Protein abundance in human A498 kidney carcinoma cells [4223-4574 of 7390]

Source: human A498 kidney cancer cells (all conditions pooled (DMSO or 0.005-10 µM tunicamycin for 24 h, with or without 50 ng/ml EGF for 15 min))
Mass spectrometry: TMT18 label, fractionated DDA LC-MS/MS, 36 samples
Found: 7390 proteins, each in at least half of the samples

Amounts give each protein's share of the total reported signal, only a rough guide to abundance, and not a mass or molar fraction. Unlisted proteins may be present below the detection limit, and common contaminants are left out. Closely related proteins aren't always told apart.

rank	gene name	protein	share (ppm)
4223	NDUFB6	NADH dehydrogenase [ubiquinone] 1 beta subcomplex subunit 6	31
4224	STK11IP	Serine/threonine-protein kinase 11-interacting protein	31
4225	AHDC1	Transcription factor Gibbin	31
4226	SMAD5	Mothers against decapentaplegic homolog 5	31
4227	SSR3	Translocon-associated protein subunit gamma	31
4228	NT5C3B	7-methylguanosine phosphate-specific 5'-nucleotidase	31
4229	HSD17B7	3-keto-steroid reductase/17-beta-hydroxysteroid dehydrogenase 7	31
4230	BLOC1S2	Biogenesis of lysosome-related organelles complex 1 subunit 2	31
4231	EMC10	ER membrane protein complex subunit 10	31
4232	CHLSN	Protein cholesin	31
4233	CST3	Cystatin-C	31
4234	GINS3	DNA replication complex GINS protein PSF3	31
4235	KEAP1	Kelch-like ECH-associated protein 1	31
4236	DPP8	Dipeptidyl peptidase 8	31
4237	RINT1	RAD50-interacting protein 1	31
4238	LRCH4	Leucine-rich repeat and calponin homology domain-containing protein 4	31
4239	ELOA	Elongin-A	31
4240	VPS37A	Vacuolar protein sorting-associated protein 37A	30
4241	DOHH	Deoxyhypusine hydroxylase	30
4242	NABP2	SOSS complex subunit B1	30
4243	KLHDC4	Kelch domain-containing protein 4	30
4244	LSM14B	Protein LSM14 homolog B	30
4245	TOR1A	Torsin-1A	30
4246	TRUB2	Pseudouridylate synthase TRUB2, mitochondrial	30
4247	PTCD1	Pentatricopeptide repeat-containing protein 1, mitochondrial	30
4248	UQCR10	Cytochrome b-c1 complex subunit 9	30
4249	COX7C	Cytochrome c oxidase subunit 7C, mitochondrial	30
4250	GSTM4	Glutathione S-transferase Mu 4	30
4251	LPCAT2	Lysophosphatidylcholine acyltransferase 2	30
4252	RPL22L1	Ribosomal protein eL22-like	30
4253	PI4K2A	Phosphatidylinositol 4-kinase type 2-alpha	30
4254	MNAT1	CDK-activating kinase assembly factor MAT1	30
4255	DNAJC6	Auxilin	30
4256	CERCAM	Inactive glycosyltransferase 25 family member 3	30
4257	BCAT1	Branched-chain-amino-acid aminotransferase, cytosolic	30
4258	CLCN3	H(+)/Cl(-) exchange transporter 3	30
4259	UNC119B	Protein unc-119 homolog B	30
4260	MIF4GD	MIF4G domain-containing protein	30
4261	SCYL2	SCY1-like protein 2	30
4262	CHD9	Chromodomain-helicase-DNA-binding protein 9	30
4263	APOBEC3F	DNA dC->dU-editing enzyme APOBEC-3F	30
4264	DDAH1	N(G),N(G)-dimethylarginine dimethylaminohydrolase 1	30
4265	EPHX2	Bifunctional epoxide hydrolase 2	30
4266	DMAP1	DNA methyltransferase 1-associated protein 1	30
4267	RGS10	Regulator of G-protein signaling 10	30
4268	BCS1L	Mitochondrial chaperone BCS1	30
4269	SRXN1	Sulfiredoxin-1	30
4270	PROCR	Endothelial protein C receptor	30
4271	THOC7	THO complex subunit 7	30
4272	CMSS1	Protein CMSS1	30
4273	ATP6AP1	V-type proton ATPase subunit S1	30
4274	MRPS17	Small ribosomal subunit protein uS17m	30
4275	CNOT4	CCR4-NOT transcription complex subunit 4	30
4276	TNKS	Poly [ADP-ribose] polymerase tankyrase-1	30
4277	SDSL	Serine dehydratase-like	30
4278	ITPRIP	Inositol 1,4,5-trisphosphate receptor-interacting protein	30
4279	PRAG1	Inactive tyrosine-protein kinase PRAG1	30
4280	KIAA0513	Uncharacterized protein KIAA0513	30
4281	FSAF1	40S small subunit processome assembly factor 1	30
4282	SAP130	Histone deacetylase complex subunit SAP130	30
4283	S100A16	Protein S100-A16	30
4284	SLC35F6	Solute carrier family 35 member F6	30
4285	CARD19	Caspase recruitment domain-containing protein 19	30
4286	RETREG3	Reticulophagy regulator 3	30
4287	HSDL1	Inactive hydroxysteroid dehydrogenase-like protein 1	30
4288	LSM7	U6 snRNA-associated Sm-like protein LSm7	30
4289	RPE	Ribulose-phosphate 3-epimerase	30
4290	RAB29	Ras-related protein Rab-7L1	30
4291	LIMD1	LIM domain-containing protein 1	30
4292	SEPTIN3	Neuronal-specific septin-3	30
4293	SAP30BP	SAP30-binding protein	30
4294	SNX33	Sorting nexin-33	30
4295	RTN4IP1	NAD(P)H oxidoreductase RTN4IP1, mitochondrial	30
4296	SURF1	Surfeit locus protein 1	30
4297	LLGL2	LLGL scribble cell polarity complex component 2	30
4298	CSRP1	Cysteine and glycine-rich protein 1	30
4299	TIGAR	Fructose-2,6-bisphosphatase TIGAR	30
4300	MECR	Enoyl-[acyl-carrier-protein] reductase, mitochondrial	30
4301	SCCPDH	Saccharopine dehydrogenase-like oxidoreductase	30
4302	ATP13A3	Polyamine-transporting ATPase 13A3	30
4303	GMEB2	Glucocorticoid modulatory element-binding protein 2	30
4304	CBX4	E3 SUMO-protein ligase CBX4	30
4305	SCAMP2	Secretory carrier-associated membrane protein 2	29
4306	EIF4ENIF1	Eukaryotic translation initiation factor 4E transporter	29
4307	RPUSD3	Mitochondrial mRNA pseudouridine synthase RPUSD3	29
4308	SFXN4	Sideroflexin-4	29
4309	RACGAP1	Rac GTPase-activating protein 1	29
4310	ATP5MC2/ATP5MC1/ATP5MC3	ATP synthase F(0) complex subunit C2, mitochondrial	29
4311	TRIAP1	TP53-regulated inhibitor of apoptosis 1	29
4312	SNF8	Vacuolar-sorting protein SNF8	29
4313	KRI1	Protein KRI1 homolog	29
4314	VPS26B	Vacuolar protein sorting-associated protein 26B	29
4315	TRAPPC3	Trafficking protein particle complex subunit 3	29
4316	DPH1	2-(3-amino-3-carboxypropyl)histidine synthase subunit 1	29
4317	COL12A1	Collagen alpha-1(XII) chain	29
4318	NFIA	Nuclear factor 1 A-type	29
4319	SAAL1	Protein SAAL1	29
4320	SEZ6L2	Seizure 6-like protein 2	29
4321	DDHD2	Triacylglycerol hydrolase DDHD2	29
4322	DPH5	Diphthine methyl ester synthase	29
4323	QRICH1	Transcriptional regulator QRICH1	29
4324	MLLT1	Protein ENL	29
4325	MPG	DNA-3-methyladenine glycosylase	29
4326	RPUSD4	Pseudouridylate synthase RPUSD4, mitochondrial	29
4327	L3HYPDH	Trans-3-hydroxy-L-proline dehydratase	29
4328	RAB20	Ras-related protein Rab-20	29
4329	SIRT3	NAD-dependent protein deacetylase sirtuin-3, mitochondrial	29
4330	PLK1	Serine/threonine-protein kinase PLK1	29
4331	DHX35	Probable ATP-dependent RNA helicase DHX35	29
4332	SMAP2	Stromal membrane-associated protein 2	29
4333	MTCH1	Mitochondrial carrier homolog 1	29
4334	ACAA2	3-ketoacyl-CoA thiolase, mitochondrial	29
4335	TOX4	TOX high mobility group box family member 4	29
4336	RAPGEF6	Rap guanine nucleotide exchange factor 6	29
4337	MRPL51	Large ribosomal subunit protein mL51	29
4338	ATP5MJ	ATP synthase F(0) complex subunit j, mitochondrial	29
4339	IMPA2	Inositol monophosphatase 2	29
4340	RASSF7	Ras association domain-containing protein 7	29
4341	BST2	Bone marrow stromal antigen 2	29
4342	C19orf53	Leydig cell tumor 10 kDa protein homolog	29
4343	EMC4	ER membrane protein complex subunit 4	29
4344	TTI1	TELO2-interacting protein 1 homolog	29
4345	IVNS1ABP	Influenza virus NS1A-binding protein	29
4346	PSMG2	Proteasome assembly chaperone 2	29
4347	TJAP1	Tight junction-associated protein 1	29
4348	POLE3	DNA polymerase epsilon subunit 3	29
4349	RP2	Protein XRP2	29
4350	CALML4	Calmodulin-like protein 4	29
4351	TPK1	Thiamine pyrophosphokinase 1	29
4352	ABCD1	ATP-binding cassette sub-family D member 1	29
4353	RABAC1	Prenylated Rab acceptor protein 1	28
4354	FBXL20	F-box/LRR-repeat protein 20	28
4355	NRBF2	Nuclear receptor-binding factor 2	28
4356	TIMMDC1	Complex I assembly factor TIMMDC1, mitochondrial	28
4357	HLCS	Biotin--protein ligase	28
4358	C2orf49	Ashwin	28
4359	OTUD7B	OTU domain-containing protein 7B	28
4360	PCNT	Pericentrin	28
4361	PMF1	Polyamine-modulated factor 1	28
4362	UTP3	Something about silencing protein 10	28
4363	PDRG1	p53 and DNA damage-regulated protein 1	28
4364	SRFBP1	Serum response factor-binding protein 1	28
4365	PCBP3	Poly(rC)-binding protein 3	28
4366	BLOC1S3	Biogenesis of lysosome-related organelles complex 1 subunit 3	28
4367	PISD	Phosphatidylserine decarboxylase proenzyme, mitochondrial	28
4368	DRAP1	Dr1-associated corepressor	28
4369	CHCHD5	Coiled-coil-helix-coiled-coil-helix domain-containing protein 5	28
4370	GUF1	Translation factor GUF1, mitochondrial	28
4371	TAF7	Transcription initiation factor TFIID subunit 7	28
4372	CD40	Tumor necrosis factor receptor superfamily member 5	28
4373	NDC1	Nucleoporin NDC1	28
4374	ATP5F1EP2/ATP5F1E	ATP synthase subunit epsilon-like protein, mitochondrial	28
4375	RBKS	Ribokinase	28
4376	XPC	DNA repair protein complementing XP-C cells	28
4377	MRPL53	Large ribosomal subunit protein mL53	28
4378	RNF126	E3 ubiquitin-protein ligase RNF126	28
4379	ZNF687	Zinc finger protein 687	28
4380	EEIG1	Early estrogen-induced gene 1 protein	28
4381	ARL6IP4	ADP-ribosylation factor-like protein 6-interacting protein 4	28
4382	MIEN1	Migration and invasion enhancer 1	28
4383	MRPL57	Large ribosomal subunit protein mL63	28
4384	AKT2	RAC-beta serine/threonine-protein kinase	28
4385	REPIN1	DNA-binding protein REPIN1	28
4386	GALNT10	Polypeptide N-acetylgalactosaminyltransferase 10	28
4387	ZNF318	Zinc finger protein 318	28
4388	TAF2	Transcription initiation factor TFIID subunit 2	28
4389	MRPL2	Large ribosomal subunit protein uL2m	28
4390	ERRFI1	ERBB receptor feedback inhibitor 1	28
4391	PLAUR	Urokinase plasminogen activator surface receptor	28
4392	ARPP19	cAMP-regulated phosphoprotein 19	28
4393	CCDC91	Coiled-coil domain-containing protein 91	28
4394	HMOX1	Heme oxygenase 1	28
4395	BPGM	Bisphosphoglycerate mutase	28
4396	LPGAT1	Acyl-CoA:lysophosphatidylglycerol acyltransferase 1	28
4397	CYB5B	Cytochrome b5 type B	28
4398	ACAA1	3-ketoacyl-CoA thiolase, peroxisomal	28
4399	SPP1	Osteopontin	28
4400	SMAD2	Mothers against decapentaplegic homolog 2	28
4401	PIK3CB	Phosphatidylinositol 4,5-bisphosphate 3-kinase catalytic subunit beta isoform	28
4402	HERC1	Probable E3 ubiquitin-protein ligase HERC1	28
4403	KIF3C	Kinesin-like protein KIF3C	28
4404	NSMCE2	E3 SUMO-protein ligase NSE2	28
4405	SYNJ2BP	Synaptojanin-2-binding protein	28
4406	RDH13	Retinol dehydrogenase 13	28
4407	INPP5K	Inositol polyphosphate 5-phosphatase K	28
4408	ALKBH6	Probable RNA/DNA demethylase ALKBH6	28
4409	ZFAND1	AN1-type zinc finger protein 1	28
4410	MAFG/MAFK	Transcription factor MafG	28
4411	MRPL14	Large ribosomal subunit protein uL14m	28
4412	ABHD16A	Phosphatidylserine lipase ABHD16A	28
4413	BCKDHB	2-oxoisovalerate dehydrogenase subunit beta, mitochondrial	28
4414	MIS12	Protein MIS12 homolog	27
4415	INTS5	Integrator complex subunit 5	27
4416	SLC12A7	Solute carrier family 12 member 7	27
4417	TTC7A	Tetratricopeptide repeat protein 7A	27
4418	ARSA	Arylsulfatase A	27
4419	TAF4	Transcription initiation factor TFIID subunit 4	27
4420	MIB1	E3 ubiquitin-protein ligase MIB1	27
4421	POLE	DNA polymerase epsilon catalytic subunit A	27
4422	DNAJC21	DnaJ homolog subfamily C member 21	27
4423	FTH1	Ferritin heavy chain	27
4424	STRBP	Spermatid perinuclear RNA-binding protein	27
4425	SMAD3	Mothers against decapentaplegic homolog 3	27
4426	VIPAS39	Spermatogenesis-defective protein 39 homolog	27
4427	PANK4	4'-phosphopantetheine phosphatase	27
4428	DSN1	Kinetochore-associated protein DSN1 homolog	27
4429	CD99L2	CD99 antigen-like protein 2	27
4430	POLR2J3/POLR2J/POLR2J2	DNA-directed RNA polymerase II subunit RPB11-b2	27
4431	CAMKK1	Calcium/calmodulin-dependent protein kinase kinase 1	27
4432	ZNF143	Zinc finger protein 143	27
4433	TUFT1	Tuftelin	27
4434	DHRS1	Dehydrogenase/reductase SDR family member 1	27
4435	EXOSC5	Exosome complex component RRP46	27
4436	SH3RF1	E3 ubiquitin-protein ligase SH3RF1	27
4437	LDAH	Lipid droplet-associated hydrolase	27
4438	CSNK1G1	Casein kinase I isoform gamma-1	27
4439	PTPN13	Tyrosine-protein phosphatase non-receptor type 13	27
4440	WDR74	WD repeat-containing protein 74	27
4441	CYTH3	Cytohesin-3	27
4442	GCA	Grancalcin	27
4443	AFF4	AF4/FMR2 family member 4	27
4444	CIR1	Corepressor interacting with RBPJ 1	27
4445	ATF7	Cyclic AMP-dependent transcription factor ATF-7	27
4446	QSOX2	Sulfhydryl oxidase 2	27
4447	CEP290	Centrosomal protein of 290 kDa	27
4448	POLR2D	DNA-directed RNA polymerase II subunit RPB4	27
4449	CDC26	Anaphase-promoting complex subunit CDC26	27
4450	COMMD7	COMM domain-containing protein 7	27
4451	KCNAB2	Voltage-gated potassium channel subunit beta-2	27
4452	ACP2	Lysosomal acid phosphatase	27
4453	RPS6KC1	Ribosomal protein S6 kinase delta-1	27
4454	RBX1	E3 ubiquitin-protein ligase RBX1	27
4455	TBC1D17	TBC1 domain family member 17	27
4456	PKP4	Plakophilin-4	27
4457	ANKRD54	Ankyrin repeat domain-containing protein 54	27
4458	INTS4	Integrator complex subunit 4	27
4459	AXL	Tyrosine-protein kinase receptor UFO	27
4460	MOB3A	MOB kinase activator 3A	27
4461	FCHSD1	F-BAR and double SH3 domains protein 1	27
4462	DAPK3	Death-associated protein kinase 3	27
4463	CA13	Carbonic anhydrase 13	27
4464	ANKRD27	Ankyrin repeat domain-containing protein 27	27
4465	INTS7	Integrator complex subunit 7	27
4466	ATP5F1D	ATP synthase F(1) complex subunit delta, mitochondrial	27
4467	PLD3	5'-3' exonuclease PLD3	27
4468	PROSER2	Proline and serine-rich protein 2	27
4469	GTF2H4	General transcription factor IIH subunit 4	27
4470	UBE2G2	Ubiquitin-conjugating enzyme E2 G2	27
4471	SHKBP1	SH3KBP1-binding protein 1	27
4472	CHPF2	Chondroitin sulfate glucuronyltransferase	27
4473	TRAPPC12	Trafficking protein particle complex subunit 12	26
4474	TADA3	Transcriptional adapter 3	26
4475	SUMF1	Formylglycine-generating enzyme	26
4476	ZFAND5	AN1-type zinc finger protein 5	26
4477	NAA16	N-alpha-acetyltransferase 16, NatA auxiliary subunit	26
4478	BLTP3B	Bridge-like lipid transfer protein family member 3B	26
4479	TSC22D1	TSC22 domain family protein 1	26
4480	ARL6IP1	ADP-ribosylation factor-like protein 6-interacting protein 1	26
4481	MED12	Mediator of RNA polymerase II transcription subunit 12	26
4482	TRAPPC4	Trafficking protein particle complex subunit 4	26
4483	IMPACT	Protein IMPACT	26
4484	HS2ST1	Heparan sulfate 2-O-sulfotransferase 1	26
4485	CLEC16A	Protein CLEC16A	26
4486	PRKAG1	5'-AMP-activated protein kinase subunit gamma-1	26
4487	DDA1	DET1- and DDB1-associated protein 1	26
4488	PRMT7	Protein arginine N-methyltransferase 7	26
4489	TIMP2	Metalloproteinase inhibitor 2	26
4490	NDUFC1	NADH dehydrogenase [ubiquinone] 1 subunit C1, mitochondrial	26
4491	CHCHD6	MICOS complex subunit MIC25	26
4492	MORF4L2	Mortality factor 4-like protein 2	26
4493	LAMB3	Laminin subunit beta-3	26
4494	ABL2	Tyrosine-protein kinase ABL2	26
4495	PHLDA2	Pleckstrin homology-like domain family A member 2	26
4496	TRIM27	Zinc finger protein RFP	26
4497	ARL2BP	ADP-ribosylation factor-like protein 2-binding protein	26
4498	VARS2	Valine--tRNA ligase, mitochondrial	26
4499	SMTN	Smoothelin	26
4500	POLR3D	DNA-directed RNA polymerase III subunit RPC4	26
4501	MAP7	Ensconsin	26
4502	RASAL1	RasGAP-activating-like protein 1	26
4503	ARHGAP5	Rho GTPase-activating protein 5	26
4504	BCL10	B-cell lymphoma/leukemia 10	26
4505	ZNF462	Zinc finger protein 462	26
4506	RARS2	Probable arginine--tRNA ligase, mitochondrial	26
4507	CDK4	Cyclin-dependent kinase 4	26
4508	N4BP1	NEDD4-binding protein 1	26
4509	GNPDA2	Glucosamine-6-phosphate deaminase 2	26
4510	GNAI1	Guanine nucleotide-binding protein G(i) subunit alpha-1	26
4511	MITF	Microphthalmia-associated transcription factor	26
4512	MGMT	Methylated-DNA--protein-cysteine methyltransferase	26
4513	ZSWIM8	Zinc finger SWIM domain-containing protein 8	26
4514	CCDC186	Coiled-coil domain-containing protein 186	26
4515	ZNRF2	E3 ubiquitin-protein ligase ZNRF2	26
4516	LARS2	Leucine--tRNA ligase, mitochondrial	26
4517	CEP78	Centrosomal protein of 78 kDa	26
4518	PPHLN1	Periphilin-1	26
4519	CDKN2AIPNL	CDKN2AIP N-terminal-like protein	26
4520	GALNT1	Polypeptide N-acetylgalactosaminyltransferase 1	26
4521	UBR2	E3 ubiquitin-protein ligase UBR2	26
4522	QSOX1	Sulfhydryl oxidase 1	26
4523	NECAP1	Adaptin ear-binding coat-associated protein 1	26
4524	ORC5	Origin recognition complex subunit 5	26
4525	PTRH1	Peptidyl-tRNA hydrolase	26
4526	PLS1	Plastin-1	26
4527	MSI2	RNA-binding protein Musashi homolog 2	26
4528	CRELD1	Protein disulfide isomerase CRELD1	26
4529	NMRAL1	NmrA-like family domain-containing protein 1	26
4530	CDA	Cytidine deaminase	26
4531	LRRC8A	Volume-regulated anion channel subunit LRRC8A	26
4532	EHD3	EH domain-containing protein 3	26
4533	KNSTRN	Small kinetochore-associated protein	26
4534	RIOK3	Serine/threonine-protein kinase RIO3	25
4535	CHURC1	Protein Churchill	25
4536	NOS1AP	Carboxyl-terminal PDZ ligand of neuronal nitric oxide synthase protein	25
4537	ABI2	Abl interactor 2	25
4538	RPS19BP1	Active regulator of SIRT1	25
4539	DNAI3	Dynein axonemal intermediate chain 3	25
4540	SHANK2	SH3 and multiple ankyrin repeat domains protein 2	25
4541	INTS2	Integrator complex subunit 2	25
4542	CDC123	Translation initiation factor eIF2 assembly protein	25
4543	MRPS12	Small ribosomal subunit protein uS12m	25
4544	TMED8	Protein TMED8	25
4545	USE1	Vesicle transport protein USE1	25
4546	CLCN7	H(+)/Cl(-) exchange transporter 7	25
4547	RABL2B/RABL2A	Rab-like protein 2B	25
4548	DENND2B	DENN domain-containing protein 2B	25
4549	LSM1	U6 snRNA-associated Sm-like protein LSm1	25
4550	P3H3	Prolyl 3-hydroxylase 3	25
4551	QTRT2	Queuine tRNA-ribosyltransferase accessory subunit 2	25
4552	CKAP2	Cytoskeleton-associated protein 2	25
4553	HTRA2	Serine protease HTRA2, mitochondrial	25
4554	CREB1/CREM/ATF1	Cyclic AMP-responsive element-binding protein 1	25
4555	CHPF	Chondroitin sulfate synthase 2	25
4556	VPS13B	Intermembrane lipid transfer protein VPS13B	25
4557	MRPL18	Large ribosomal subunit protein uL18m	25
4558	NDUFB8	NADH dehydrogenase [ubiquinone] 1 beta subcomplex subunit 8, mitochondrial	25
4559	PRKAB2	5'-AMP-activated protein kinase subunit beta-2	25
4560	UBE2D3/UBE2D2	Ubiquitin-conjugating enzyme E2 D3	25
4561	GTF2H3	General transcription factor IIH subunit 3	25
4562	TTC9C	Tetratricopeptide repeat protein 9C	25
4563	GTF3A	Transcription factor IIIA	25
4564	PTPRJ	Receptor-type tyrosine-protein phosphatase eta	25
4565	OSBPL2	Oxysterol-binding protein-related protein 2	25
4566	AGAP3	Arf-GAP with GTPase, ANK repeat and PH domain-containing protein 3	25
4567	ADISSP	Adipose-secreted signaling protein	25
4568	SHARPIN	Sharpin	25
4569	TRAPPC5	Trafficking protein particle complex subunit 5	25
4570	FKBP14	Peptidyl-prolyl cis-trans isomerase FKBP14	25
4571	TERF2	Telomeric repeat-binding factor 2	25
4572	TRABD	TraB domain-containing protein	25
4573	RBM7	RNA-binding protein 7	25
4574	TECPR1	Tectonin beta-propeller repeat-containing protein 1	25